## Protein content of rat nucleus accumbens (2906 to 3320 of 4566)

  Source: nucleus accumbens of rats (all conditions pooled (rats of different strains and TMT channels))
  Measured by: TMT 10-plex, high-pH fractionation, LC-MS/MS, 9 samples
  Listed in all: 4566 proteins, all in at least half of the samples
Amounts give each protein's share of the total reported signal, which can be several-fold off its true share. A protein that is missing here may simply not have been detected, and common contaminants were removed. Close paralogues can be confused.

rank	gene name	name	abundance (ppm)
2906	Map2k2	Dual specificity mitogen-activated protein kinase kinase 2	25
2907	C9orf72	Guanine nucleotide exchange factor C9orf72 homolog	25
2908	Snx5	Sorting nexin-5	25
2909	Mcat	Malonyl-CoA-acyl carrier protein transacylase	25
2910	Scn4b	Sodium channel regulatory subunit beta-4	25
2911	Cdipt	CDP-diacylglycerol--inositol 3-phosphatidyltransferase	25
2912	Podxl	Podocalyxin	25
2913	Triap1	TP53 regulated inhibitor of apoptosis 1	25
2914	Rab13	Ras-related protein Rab-13	25
2915	Enpep	Glutamyl aminopeptidase	25
2916	Son	SON DNA and RNA binding protein	25
2917	Metap2	Methionine aminopeptidase 2	25
2918	Fars2	Phenylalanine--tRNA ligase, mitochondrial	25
2919	Celsr2	Cadherin EGF LAG seven-pass G-type receptor 2	25
2920	Rpl10a	Large ribosomal subunit protein uL1	25
2921	Nherf2	Na(+)/H(+) exchange regulatory cofactor NHE-RF2	25
2922	Tbc1d9b	TBC1 domain family member 9B	25
2923	Ncoa7	Nuclear receptor coactivator 7	25
2924	Cr1l	Complement component receptor 1-like protein	25
2925	C1h19orf12	Similar to human chromosome 19 open reading frame 12	25
2926	Top2a	DNA topoisomerase 2-alpha	25
2927	Mertk	Tyrosine-protein kinase Mer	25
2928	Ubr3	E3 ubiquitin-protein ligase	25
2929	Coq3	Ubiquinone biosynthesis O-methyltransferase, mitochondrial	25
2930	Nectin1	Nectin-1	25
2931	Serpina3k	Serine protease inhibitor A3K	25
2932	Snx16	Sorting nexin-16	25
2933	Pmpcb	Mitochondrial-processing peptidase subunit beta	25
2934	Gng10	Guanine nucleotide-binding protein subunit gamma	24
2935	Grb10	Growth factor receptor-bound protein 10	24
2936	C10h17orf75	Similar to human chromosome 17 open reading frame 75	24
2937	Elmo2	Engulfment and cell motility 2	24
2938	Heatr5b	HEAT repeat-containing protein 5B	24
2939	Serpine2	Glia-derived nexin	24
2940	Nipsnap3b	Nipsnap homolog 3A (C. elegans)	24
2941	Wdr45	WD repeat domain phosphoinositide-interacting protein 4	24
2942	Lpcat4	Lysophosphatidylcholine acyltransferase 4	24
2943	Pet112l	Glutamyl-tRNA(Gln) amidotransferase subunit B, mitochondrial	24
2944	Polr2b	DNA-directed RNA polymerase	24
2945	Arc	Activity-regulated cytoskeleton-associated protein	24
2946	Stx5	Syntaxin-5	24
2947	Lypla1	Acyl-protein thioesterase 1	24
2948	Fbxo3	F-box only protein 3	24
2949	Otud4	ubiquitinyl hydrolase 1	24
2950	Shc3	SHC-transforming protein 3	24
2951	Snrpd1		24
2952	Ubxn4	UBX domain-containing protein 4	24
2953	Bckdhb	2-oxoisovalerate dehydrogenase subunit beta, mitochondrial	24
2954	Anpep	Aminopeptidase N	24
2955	Strip2	Striatin interacting protein 2	24
2956	Tomm22	Mitochondrial import receptor subunit TOM22 homolog	24
2957	Tmed8		24
2958	Acbd3	Golgi resident protein GCP60	24
2959	Abca2	ATP-binding cassette sub-family A member 2	24
2960	Nat14		24
2961	Pcid2	PCI domain-containing protein 2	24
2962	Limch1	LIM and calponin homology domains 1	24
2963	Mapk9	Mitogen-activated protein kinase 9	24
2964	Atp13a1	Endoplasmic reticulum transmembrane helix translocase	24
2965	Myrip	Rab effector MyRIP	24
2966	Pdlim4	PDZ and LIM domain protein 4	24
2967	Cul7	Cullin-7	24
2968	Ppp2ca	Serine/threonine-protein phosphatase 2A catalytic subunit alpha isoform	24
2969	Tecr	Very-long-chain enoyl-CoA reductase	24
2970	Tomm20	Mitochondrial import receptor subunit TOM20 homolog	24
2971	Srsf10	Serine/arginine-rich splicing factor 10	24
2972	Bola3	BolA-like protein 3	24
2973	Prodh	Proline dehydrogenase	24
2974	Bcat2	Branched-chain-amino-acid aminotransferase, mitochondrial	24
2975	Fam120c	Family with sequence similarity 120 member C	24
2976	Cpsf7	Cleavage and polyadenylation specificity factor subunit 7	24
2977	Gprasp1	G-protein coupled receptor-associated sorting protein 1	24
2978	Stim1	Stromal interaction molecule 1	24
2979	Bnip3	BCL2 interacting protein 3	24
2980	Gng12	Guanine nucleotide-binding protein subunit gamma	24
2981	Cdc23	Cell division cycle protein 23 homolog	24
2982	L2hgdh	L-2-hydroxyglutarate dehydrogenase, mitochondrial	24
2983	Gale	UDP-glucose 4-epimerase	24
2984	Hdac4	Histone deacetylase 4	24
2985	Padi2	Protein-arginine deiminase type-2	24
2986	Lnpk	Endoplasmic reticulum junction formation protein lunapark	24
2987	Prkra	Interferon-inducible double-stranded RNA-dependent protein kinase activator A	24
2988	Trappc4	Trafficking protein particle complex subunit 4	24
2989	Ppp1r14a	Protein phosphatase 1 regulatory subunit 14A	24
2990	Pelo	Protein pelota homolog	23
2991	Myl6b		23
2992	Tenm2	Teneurin-2	23
2993	Dcx	Neuronal migration protein doublecortin	23
2994	Tgm2	Protein-glutamine gamma-glutamyltransferase 2	23
2995	Vps13a	Vacuolar protein sorting 13 homolog A	23
2996	Dnajc3	DnaJ homolog subfamily C member 3	23
2997	Ddx23	RNA helicase	23
2998	Mt-nd5	NADH-ubiquinone oxidoreductase chain 5	23
2999	Sec61a1	Protein transport protein Sec61 subunit alpha isoform 1	23
3000	Pycr2	Pyrroline-5-carboxylate reductase 2	23
3001	Gpr37l1	G-protein coupled receptor 37-like 1	23
3002	Akap10	A-kinase anchoring protein 10	23
3003	Ufsp2	Ufm1-specific protease 2	23
3004	Rhot2	Mitochondrial Rho GTPase 2	23
3005	Lss	Lanosterol synthase	23
3006	Hapln2	Hyaluronan and proteoglycan link protein 2	23
3007	Actl6b	Actin-like protein 6B	23
3008	Fam185a		23
3009	Pdyn	Proenkephalin-B	23
3010	Necap2	Adaptin ear-binding coat-associated protein 2	23
3011	Eml6	EMAP like 6	23
3012	Pi4k2a	Phosphatidylinositol 4-kinase type 2-alpha	23
3013	Elmo1	Engulfment and cell motility 1	23
3014	B2m	Beta-2-microglobulin	23
3015	Pcbp3	Poly(RC) binding protein 3	23
3016	Carmil2	Capping protein regulator and myosin 1 linker 2	23
3017	Zfp483		23
3018	Tab1	TGF-beta-activated kinase 1 and MAP3K7-binding protein 1	23
3019	Wdfy1	WD repeat and FYVE domain-containing protein 1	23
3020	Phkg1	Phosphorylase b kinase gamma catalytic chain, skeletal muscle/heart isoform	23
3021	Tusc3	Tumor suppressor candidate 3	23
3022	Macroh2a1	Core histone macro-H2A.1	23
3023	Cope	Coatomer subunit epsilon	23
3024	Tes	Testin	23
3025	Stx4	Syntaxin-4	23
3026	Gipc1	PDZ domain-containing protein GIPC1	23
3027	Itih4	Inter-alpha-trypsin inhibitor heavy chain 4	23
3028	Spns1	Protein spinster homolog 1	23
3029	Myl9	Myosin regulatory light polypeptide 9	23
3030	Hmgcs2	Hydroxymethylglutaryl-CoA synthase, mitochondrial	23
3031	Nutf2	Nuclear transport factor 2	23
3032	Bltp3a	Bridge-like lipid transfer protein family member 3A	23
3033	Hint3	Adenosine 5'-monophosphoramidase HINT3	23
3034	A0A0G2K477		23
3035	Coq8a	Atypical kinase COQ8A, mitochondrial	23
3036	Pcnp	PEST proteolytic signal-containing nuclear protein	23
3037	Csnk1g1	Casein kinase I isoform gamma-1	22
3038	Txndc17	Thioredoxin domain-containing protein 17	22
3039	Ccdc50	Coiled-coil domain-containing protein 50	22
3040	Smu1	WD40 repeat-containing protein SMU1	22
3041	Isoc2b	Isochorismatase domain containing 2b	22
3042	Ppat	Amidophosphoribosyltransferase	22
3043	Svop	Synaptic vesicle 2-related protein	22
3044	Plcd1	1-phosphatidylinositol 4,5-bisphosphate phosphodiesterase delta-1	22
3045	Igg-2a	Ig gamma-2A chain C region	22
3046	Nav1	Neuron navigator 1	22
3047	Golga1	Golgin subfamily A member 1	22
3048	Bcar1	Breast cancer anti-estrogen resistance protein 1	22
3049	Rabggtb	Geranylgeranyl transferase type-2 subunit beta	22
3050	Itch	E3 ubiquitin-protein ligase	22
3051	Acot11	Acyl-coenzyme A thioesterase 11	22
3052	Rab30	RAB30, member RAS onco family	22
3053	Rell2	RELT-like protein 2	22
3054	Marchf5	E3 ubiquitin-protein ligase MARCHF5	22
3055	Lclat1	Lysocardiolipin acyltransferase 1	22
3056	Cep41	Centrosomal protein of 41 kDa	22
3057	Atp8a2	Phospholipid-transporting ATPase	22
3058	Dennd4b	DENN domain containing 4B	22
3059	Dpcd	Protein DPCD	22
3060	Stx18	Syntaxin-18	22
3061	Abhd10	Palmitoyl-protein thioesterase ABHD10, mitochondrial	22
3062	Lynx1	Ly-6/neurotoxin-like protein 1	22
3063	Nrdc	Nardilysin	22
3064	Abraxas2	Abraxas 2, BRISC complex subunit	22
3065	LOC683884	Acyl carrier protein	22
3066	Nt5e	5'-nucleotidase	22
3067	Pum1	Pumilio homolog 1	22
3068	Naa35	N-alpha-acetyltransferase 35, NatC auxiliary subunit	22
3069	Chmp6	Charged multivesicular body protein 6	22
3070	Ctsa		22
3071	Bod1	Biorientation of chromosomes in cell division protein 1	22
3072	Cd2bp2	CD2 antigen cytoplasmic tail-binding protein 2	22
3073	Hba-a3	Hemoglobin alpha, adult chain 3	22
3074	Fam169a	Family with sequence similarity 169, member A	22
3075	Spats2	Spermatogenesis associated, serine-rich 2	22
3076	Gramd1b	GRAM domain containing 1B	22
3077	Phldb1	Pleckstrin homology-like domain family B member 1	22
3078	Thy1	Thy-1 membrane glycoprotein	22
3079	Ube4b	Ubiquitin conjugation factor E4	22
3080	Rragc	Ras-related GTP-binding protein	22
3081	Ripor1	Rho family-interacting cell polarization regulator 1	22
3082	Gfra1	GDNF family receptor alpha-1	22
3083	Uap1	UDP-N-acetylglucosamine pyrophosphorylase 1	22
3084	Gna12	Guanine nucleotide-binding protein subunit alpha-12	22
3085	Pgp	Glycerol-3-phosphate phosphatase	22
3086	Lrfn4	Leucine-rich repeat and fibronectin type-III domain-containing protein 4	22
3087	Ncoa5	Nuclear receptor coactivator 5	21
3088	Emd	Emerin	21
3089	Rasgrf2	Ras-specific guanine nucleotide-releasing factor 2	21
3090	Trappc10	Trafficking protein particle complex subunit 10	21
3091	Ppip5k1	Inositol hexakisphosphate and diphosphoinositol-pentakisphosphate kinase 1	21
3092	Iqsec3	IQ motif and SEC7 domain-containing protein 3	21
3093	Rps23	Small ribosomal subunit protein uS12	21
3094	Gnai1	Guanine nucleotide-binding protein G(i) subunit alpha-1	21
3095	Ccdc124	Coiled-coil domain containing 124	21
3096	Crbn	Protein cereblon	21
3097	Trmt1	tRNA (guanine(26)-N(2))-dimethyltransferase	21
3098	Fech	Ferrochelatase	21
3099	Acp2	Lysosomal acid phosphatase	21
3100	Cd99	Cd99 protein	21
3101	Rpl14	Large ribosomal subunit protein eL14	21
3102	Igh-1a	Ig gamma-2B chain C region	21
3103	Dnajb6	DnaJ homolog subfamily B member 6	21
3104	Slc1a3	Excitatory amino acid transporter 1	21
3105	Acot13	Acyl-CoA thioesterase 13	21
3106	Habp4	Intracellular hyaluronan-binding protein 4	21
3107	Hmgb3	High mobility group protein B3	21
3108	Anapc2	Anaphase-promoting complex subunit 2	21
3109	Cdh11	Cadherin 11	21
3110	Stk25	Serine/threonine-protein kinase 25	21
3111	Arhgap33	Rho GTPase-activating protein 33	21
3112	Kdm1a		21
3113	Coa7	Cytochrome c oxidase assembly factor 7	21
3114	Pcbp4		21
3115	Eif4e	Eukaryotic translation initiation factor 4E	21
3116	Gsta6	Glutathione S-transferase A6	21
3117	Slc12a6	Solute carrier family 12, member 6	21
3118	Commd3	COMM domain-containing protein 3	21
3119	Gal	Galanin peptides	21
3120	Pyroxd2	Pyridine nucleotide-disulfide oxidoreductase domain-containing protein 2	21
3121	Fam98b	Family with sequence similarity 98, member B	21
3122	Pter	N-acetyltaurine hydrolase	21
3123	Ptk7		21
3124	Ttbk1	non-specific serine/threonine protein kinase	21
3125	Sema4d	Semaphorin 4D	21
3126	Zpr1	Zinc finger protein ZPR1	21
3127	Atxn2	Ataxin 2	21
3128	Smarcb1	SWI/SNF-related matrix-associated actin-dependent regulator of chromatin subfamily B member 1	21
3129	Cspg5	Chondroitin sulfate proteoglycan 5	21
3130	Arl3	ADP-ribosylation factor-like protein 3	21
3131	Slc44a2	Choline transporter-like protein 2	21
3132	Srpk1	SRSF protein kinase 1	21
3133	Sec24a	SEC24 homolog A, COPII coat complex component	21
3134	Lmcd1	LIM and cysteine-rich domains protein 1	21
3135	Gabra3	Gamma-aminobutyric acid receptor subunit alpha-3	21
3136	Nup133	Nuclear pore complex protein Nup133	20
3137	Pcdh7		20
3138	Gcdh	Glutaryl-CoA dehydrogenase, mitochondrial	20
3139	Pacsin3	Protein kinase C and casein kinase substrate in neurons 3	20
3140	Kifbp	KIF-binding protein	20
3141	Mrpl58	Mitochondrial ribosomal protein L58	20
3142	Pfdn4	Prefoldin subunit 4	20
3143	Mtif2		20
3144	Sec24b	SEC24 homolog B, COPII coat complex component	20
3145	Fahd1	Oxaloacetate tautomerase FAHD1, mitochondrial	20
3146	Ipo9	Importin 9	20
3147	U2af1	U2 small nuclear RNA auxiliary factor 1	20
3148	Usp4	Ubiquitin carboxyl-terminal hydrolase 4	20
3149	Lias	Lipoyl synthase, mitochondrial	20
3150	Pcsk1	Neuroendocrine convertase 1	20
3151	Clic6	Chloride intracellular channel protein 6	20
3152	Cdk14	Cyclin-dependent kinase 14	20
3153	Cbr3	Carbonyl reductase [NADPH] 3	20
3154	Stag2	Cohesin subunit SA	20
3155	Cpd	Carboxypeptidase D	20
3156	Parl	Presenilin-associated rhomboid-like protein, mitochondrial	20
3157	Drd1	D(1A) dopamine receptor	20
3158	Dnal1	Dynein axonemal light chain 1	20
3159	Slc30a3	Probable proton-coupled zinc antiporter SLC30A3	20
3160	Eps8	Epidermal growth factor receptor kinase substrate 8	20
3161	Mta1	Metastasis-associated protein MTA1	20
3162	Ecpas	Ecm29 proteasome adaptor and scaffold	20
3163	Osbpl6	Oxysterol-binding protein	20
3164	Tubgcp2		20
3165	Slc22a17	Solute carrier family 22 member 17	20
3166	Ttc9b	Tetratricopeptide repeat domain 9B	20
3167	Gfm1	Elongation factor G, mitochondrial	20
3168	Eif2b4	Translation initiation factor eIF2B subunit delta	20
3169	Sepsecs		20
3170	Wdr26	WD repeat-containing protein 26	20
3171	Sec62	Translocation protein SEC62	20
3172	Tmod3		20
3173	Ncald	Neurocalcin-delta	20
3174	Iqgap2	IQ motif containing GTPase activating protein 2	20
3175	Neto2	Neuropilin and tolloid-like protein 2	20
3176	Lamtor2	Late endosomal/lysosomal adaptor, MAPK and MTOR activator 2	20
3177	Rhbdd2	Rhomboid domain containing 2	20
3178	Cbx3	Chromobox 3	20
3179	Ptgr2	Prostaglandin reductase 2	20
3180	Osbpl2	Oxysterol-binding protein	20
3181	Rpl32	Large ribosomal subunit protein eL32	20
3182	Hectd1	E3 ubiquitin-protein ligase	20
3183	Chchd4	Mitochondrial intermembrane space import and assembly protein 40	20
3184	Mrpl13	Mitochondrial ribosomal protein L13	20
3185	Coa5		20
3186	Ncor1	Nuclear receptor co-repressor 1	20
3187	Fndc3a	Fibronectin type III domain containing 3a	20
3188	Clmn	Calmin	20
3189	Ppp1r1a	Protein phosphatase 1 regulatory subunit 1A	20
3190	Ptpre	Receptor-type tyrosine-protein phosphatase epsilon	20
3191	Ccar1	Cell division cycle and apoptosis regulator protein 1	20
3192	Lxn	Latexin	20
3193	Ddost	Dolichyl-diphosphooligosaccharide--protein glycosyltransferase 48 kDa subunit	19
3194	Map7	Microtubule-associated protein 7	19
3195	Serpina3l	Serine protease inhibitor A3L	19
3196	Iscu	Iron-sulfur cluster assembly enzyme ISCU	19
3197	Elp5	Elongator complex protein 5	19
3198	Tbc1d17		19
3199	Lhpp	Phospholysine phosphohistidine inorganic pyrophosphate phosphatase	19
3200	Pomgnt2	Protein O-linked-mannose beta-1,4-N-acetylglucosaminyltransferase 2	19
3201	Reps1	RALBP1 associated Eps domain containing 1	19
3202	Faf1	FAS-associated factor 1	19
3203	Tmem87a	Transmembrane protein 87A	19
3204	Rlbp1	Retinaldehyde-binding protein 1	19
3205	Ccdc92	Coiled-coil domain containing 92	19
3206	Cnot1	CCR4-NOT transcription complex, subunit 1	19
3207	Prkag2	Protein kinase AMP-activated non-catalytic subunit gamma 2	19
3208	Hspa12b	Heat shock protein family A (Hsp70) member 12B	19
3209	Eif1ax	Eukaryotic translation initiation factor 4C	19
3210	Snu13	NHP2-like protein 1	19
3211	Papola	Poly(A) polymerase	19
3212	Rogdi	Protein rogdi homolog	19
3213	Kcnma1	Calcium-activated potassium channel subunit alpha-1	19
3214	Tac1	Protachykinin-1	19
3215	Traf3	TNF receptor-associated factor	19
3216	Ube2h	Ubiquitin-conjugating enzyme E2 H	19
3217	Dnajc19		19
3218	Pik3cb	Phosphatidylinositol 4,5-bisphosphate 3-kinase catalytic subunit beta isoform	19
3219	Mrpl22	Large ribosomal subunit protein uL22m	19
3220	Nup98	Nuclear pore complex protein Nup98-Nup96	19
3221	Apoa4	Apolipoprotein A-IV	19
3222	Sntb2	Beta-2-syntrophin	19
3223	Klc4	Kinesin light chain 4	19
3224	Nck1	NCK adaptor protein 1	19
3225	Snf8	Vacuolar-sorting protein SNF8	19
3226	Ptp4a2	Protein tyrosine phosphatase type IVA 2	19
3227	Nol3	Nucleolar protein 3	19
3228	G2	RIKEN cDNA D430041D05 gene like	19
3229	Gabrg2	Gamma-aminobutyric acid receptor subunit gamma-2	19
3230	Bad	Bcl2-associated agonist of cell death	19
3231	Lrguk	Leucine-rich repeats and guanylate kinase domain containing	19
3232	Dennd5a	DENN domain-containing protein 5A	19
3233	S100a16		19
3234	Metap1	Methionine aminopeptidase 1	19
3235	Ankrd17	Ankyrin repeat domain-containing protein 17	19
3236	Crabp1	Cellular retinoic acid-binding protein 1	19
3237	Sipa1l3	Signal-induced proliferation-associated 1 like 3	19
3238	Stard3nl	STARD3 N-terminal like	19
3239	Frrs1l	DOMON domain-containing protein FRRS1L	19
3240	Mrpl18		19
3241	Ildr2	Immunoglobulin-like domain containing receptor 2	19
3242	Magi1	Membrane-associated guanylate kinase, WW and PDZ domain-containing protein 1	19
3243	Samd9	Sterile alpha motif domain containing 9	19
3244	Acbd6	Acyl-CoA-binding domain-containing protein 6	19
3245	C1h11orf58	Small acidic protein	19
3246	Ddx42	ATP-dependent RNA helicase DDX42	18
3247	Cttnbp2nl	CTTNBP2 N-terminal like	18
3248	Cspg4	Chondroitin sulfate proteoglycan 4	18
3249	Snx18	Sorting nexin	18
3250	Inpp5a	Inositol polyphosphate-5-phosphatase A	18
3251	Chm	Rab proteins geranylgeranyltransferase component A 1	18
3252	Clcn3	H(+)/Cl(-) exchange transporter 3	18
3253	Gtf2i	General transcription factor II-I	18
3254	Trappc14	Trafficking protein particle complex subunit 14	18
3255	S100b	Protein S100-B	18
3256	Mrpl43	Large ribosomal subunit protein mL43	18
3257	Luzp1	Leucine zipper protein 1	18
3258	Rasgrp1	RAS guanyl-releasing protein 1	18
3259	Snx7	RCG28719	18
3260	Gjc3	Gap junction protein	18
3261	Brsk2	Serine/threonine-protein kinase BRSK2	18
3262	Mrps7	Small ribosomal subunit protein uS7m	18
3263	Trip12	E3 ubiquitin-protein ligase TRIP12	18
3264	Psme3ip1	NEFA-interacting nuclear protein NIP30	18
3265	Tsg101	Tumor susceptibility gene 101 protein	18
3266	Amacr	Alpha-methylacyl-CoA racemase	18
3267	Chat	Choline O-acetyltransferase	18
3268	Kyat1	Kynurenine--oxoglutarate transaminase 1	18
3269	Ppp6r3	Protein phosphatase 6, regulatory subunit 3	18
3270	Nacad	NAC alpha domain containing	18
3271	Hnrnph1	Heterogeneous nuclear ribonucleoprotein H	18
3272	Ubxn7	UBX domain-containing protein 7	18
3273	Kif21b	Kinesin-like protein KIF21B	18
3274	Maged1	Melanoma-associated antigen D1	18
3275	Nfkb1	Nuclear factor NF-kappa-B p105 subunit	18
3276	Naf1	H/ACA ribonucleoprotein complex non-core subunit NAF1	18
3277	Myg1	MYG1 exonuclease	18
3278	Kiaa0319l	KIAA0319 like	18
3279	Fcho2	F-BAR domain only protein 2	18
3280	Pym1	PYM homolog 1, exon junction complex associated factor	18
3281	Commd7	COMM domain containing 7	18
3282	Prpf4	U4/U6 small nuclear ribonucleoprotein Prp4	18
3283	Lrrc8b	Leucine rich repeat containing 8 VRAC subunit B	18
3284	Lmtk2	Serine/threonine-protein kinase LMTK2	18
3285	Them6	Protein THEM6	18
3286	Ptdss2	Phosphatidylserine synthase 2	18
3287	Pnpla6	Patatin-like phospholipase domain containing 6	18
3288	Abcd3	ATP-binding cassette sub-family D member 3	18
3289	A0A0G2JXG5		18
3290	Polr2c	DNA-directed RNA polymerase II subunit RPB3	18
3291	Rbm5	RNA-binding protein 5	18
3292	Slc16a1	Monocarboxylate transporter 1	18
3293	Ramac	RNA guanine-7 methyltransferase activating subunit	18
3294	Borcs6	BLOC-1-related complex subunit 6	18
3295	Tcf20		18
3296	Cast	Calpastatin	18
3297	Cul9	Cullin-9	18
3298	Carhsp1	Calcium-regulated heat stable protein 1	18
3299	Scn3b	Sodium channel regulatory subunit beta-3	18
3300	Rsrc2	Arginine/serine-rich coiled-coil protein 2	18
3301	Mrpl50		18
3302	Samd14	Sterile alpha motif domain-containing protein 14	18
3303	Syt5	Synaptotagmin-5	18
3304	Irak1	Interleukin-1 receptor-associated kinase 1	18
3305	Abcb6	ATP-binding cassette sub-family B member 6	18
3306	Hrg	Histidine-rich glycoprotein	18
3307	Smarcd1	SWI/SNF related, matrix associated, actin dependent regulator of chromatin, subfamily d, member 1	18
3308	A0A096MJZ2		18
3309	M0R6W5		18
3310	Pgs1	CDP-diacylglycerol--glycerol-3-phosphate 3-phosphatidyltransferase	18
3311	Rap2c	Ras-related protein Rap-2	18
3312	Mob2	MOB kinase activator 2	17
3313	Gfpt1	Glutamine--fructose-6-phosphate aminotransferase [isomerizing] 1	17
3314	Gsdme	Gasdermin E	17
3315	Gpx1	Glutathione peroxidase 1	17
3316	Vps39	VPS39 subunit of HOPS complex	17
3317	Eif2b5	Translation initiation factor eIF2B subunit epsilon	17
3318	Ppp2r5a	Serine/threonine-protein phosphatase 2A 56 kDa regulatory subunit	17
3319	Bltp1	Bridge-like lipid transfer protein family member 1	17
3320	Nid2	Nidogen-2	17